## Ras-specific guanine nucleotide-releasing factor RalGPS2 (Ralgps2) in Mus musculus

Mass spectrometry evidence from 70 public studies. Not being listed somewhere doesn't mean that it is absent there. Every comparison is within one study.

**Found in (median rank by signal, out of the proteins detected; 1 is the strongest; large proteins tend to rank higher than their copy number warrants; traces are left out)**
- round spermatids — no. 1300 of 6100 (2 studies, 1100 to 1500)
- B cells — no. 1800 of 6800 (2 studies, 1300 to 2200)
- spleen B cells — no. 1800 of 5900 (2 studies)
- lens fiber cells — no. 1200 of 2300 (1 study)
- bone marrow inflammatory monocytes — no. 2100 of 6700 (1 study)
- cortical neurons — no. 2300 of 6900 (3 studies, 1900 to 4500)
- spermatogonia — no. 2400 of 7300 (1 study)
- midbrain — no. 2100 of 5100 (1 study)
- embryo head — no. 2700 of 7400 (1 study)
- activated B cells — no. 2800 of 7800 (2 studies, 2400 to 3200)
- marginal zone B cells — no. 2300 of 4900 (1 study)
- splenic marginal zone B cells — no. 2300 of 4900 (1 study)
- testis — no. 2500 of 5900 (7 studies, 1800 to 5300)
- Hoxb8 progenitor cells — no. 2400 of 4800 (1 study)
- late 2-cell embryo — no. 2600 of 5200 (2 studies, 2200 to 2900)
- somites — no. 3200 of 7500 (1 study)
- lens — no. 2100 of 3200 (1 study)
- late 1-cell embryo — no. 2700 of 5200 (2 studies, 2600 to 2800)
- retina — no. 3200 of 7300 (1 study)
- MII oocytes — no. 2800 of 5200 (2 studies, 2600 to 3000)
- spinal cord stem cell cultures — no. 3400 of 7700 (1 study)
- microglia — no. 3800 of 7800 (2 studies, 3400 to 4100)
- spleen — no. 4000 of 8200 (6 studies, 2800 to 6000)
- posterior presomitic mesoderm — no. 3800 of 7400 (1 study)
- MH22a cells — no. 3600 of 6300 (1 study)
- anterior presomitic mesoderm — no. 3900 of 7500 (1 study)
- colon — no. 4400 of 9400 (2 studies, 2100 to 6700)
- naive CD4+ T cells — no. 3100 of 4500 (1 study)
- spermatocytes — no. 3800 of 7000 (1 study)
- Hepa 1-6 cells — no. 3600 of 6100 (2 studies, 3000 to 4300)
- colon epithelial cells — no. 4200 of 7700 (1 study)
- embryonic stem cells — no. 3800 of 5700 (3 studies, 3500 to 4300)
- embryonic cerebral cortex — no. 4100 of 6200 (2 studies, 3600 to 4500)
- liver sinusoidal endothelial cells — no. 4400 of 6500 (1 study)
- kidney — no. 5100 of 8700 (2 studies, 3900 to 6300)
- CD8+ T cells — no. 4800 of 7200 (2 studies, 4500 to 5100)
- hippocampal neurons — no. 5000 of 7300 (2 studies, 4500 to 5500)
- cerebral cortex — no. 5400 of 8600 (1 study)
- ovary — no. 5200 of 7900 (1 study)
- thymus — no. 5200 of 7900 (2 studies, 5000 to 5300)
- blood progenitor cells — no. 5300 of 8300 (1 study)
- brain — no. 5900 of 10000 (2 studies, 5400 to 6400)
- liver — no. 5800 of 9600 (2 studies, 5200 to 6300)
- intestine — no. 5400 of 8000 (1 study)
- primary neurons — no. 5900 of 9200 (1 study)
- hepatoma cells — no. 5900 of 8600 (1 study)

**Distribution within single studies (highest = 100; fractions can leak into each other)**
- sciatic nerve 100, dorsal root ganglion 30, dorsal spinal cord 26, paw skin 26

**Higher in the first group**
- TLR9 ligand added vs none, in wild-type B cells stimulated with anti-IgM and anti-CD40, in splenic CD23+ B cells from mice, purified and stimulated in vitro: 1.3-fold (n=4)
- TLR9 ligand added vs none, in Rock1 knockout B cells stimulated with anti-IgM and anti-CD40, in splenic CD23+ B cells from mice, purified and stimulated in vitro: 1.5-fold (n=4)
- high-fat diet vs normal chow diet, in liver of mice: 1.9-fold (n=8)
- cerulein-induced acute pancreatitis vs sham, in pancreas of mice: 1.6-fold (n=6)

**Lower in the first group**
- LPS + IL-4 stimulation vs naive, in primary B cells from mouse lymph nodes, activated in culture: 2-fold (n=3)
- activated vs naive, in primary B cells from mouse lymph nodes: 6-fold (n=3)
- anti-CD40 (40 h) vs naive, in B cells purified from lymph nodes of adult C57BL/6 mice: 1.7-fold (n=3)
- anti-CD40 + IL-4 (40 h) vs naive, in B cells purified from lymph nodes of adult C57BL/6 mice: 2.4-fold (n=3)
- anti-IgM (40 h) vs naive, in B cells purified from lymph nodes of adult C57BL/6 mice: 5.3-fold (n=3)
- anti-IgM + anti-CD40 (40 h) vs naive, in B cells purified from lymph nodes of adult C57BL/6 mice: 6.3-fold (n=3); this study has 2 more such comparisons
- 4 weeks vs 1 week of age, in brain of C57BL/6J mice: 2.8-fold (n=9)
- CD3/CD28 activation for 48 h vs non-stimulated, empty vector, in primary CD4+ T cells from mice transduced with an empty vector: 2.3-fold (n=4)
- day 4 neutrophils vs day 0 progenitors, control cells, in neutrophils differentiated from mouse Hoxb8 cells for 4 days vs mouse Hoxb8 cell-derived progenitors, before differentiation: quantified only in d0 control (n=3)
- 4 weeks vs 1 week of age, in liver of C57BL/6J mice: 2.1-fold (n=10)
- APP NL-G-F knock-in vs wild type, 12 months old, in CD11b-positive microglia isolated from cerebrum of mice: 1.7-fold (n=3)
- cold (5 °C) vs thermoneutral (30 °C), 3 weeks, in subcutaneous white adipose tissue of male C57BL/6J mice: quantified only in sWAT thermoneutral (n=5)
- Mov10l1 conditional knockout vs littermate control, in testes of adult mice: 1.8-fold (n=5)
- NHWD870 (4 mg/kg, 3 weeks) vs untreated, in testis of six-week-old male C57 mice: 1.4-fold (n=3)

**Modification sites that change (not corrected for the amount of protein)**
- S308 phosphorylation (Q9ERD6): 4OHT induction of cRAF-ErT2 (2 h) vs non-induced, both with DMSO, in Erk1-knockout, Erk2-null mouse embryonic stem cells expressing analogue-sensitive Erk2 Q103A and inducible cRAF-ErT2: 1.4-fold lower (n=3)
- S308 phosphorylation (Q9ERD6): 1-NM-PP1 vs DMSO pretreatment, both with 4OHT induction, in Erk1-knockout, Erk2-null mouse embryonic stem cells expressing analogue-sensitive Erk2 Q103A and inducible cRAF-ErT2: 1.4-fold higher (n=3)
- T290 phosphorylation (Q9ERD6): 450 mOsm/l medium vs 350 mOsm/l control, both at 37 °C, in quiescent primary lung fibroblasts from mice, grown to confluence in culture: 1.6-fold lower (n=2)
- Y427 phosphotyrosine (Q9ERD6): Fgfr2 lacking exon 18 vs full-length Fgfr2, in mouse NMuMG mammary epithelial cells stably expressing the indicated construct: 2.6-fold higher (n=3)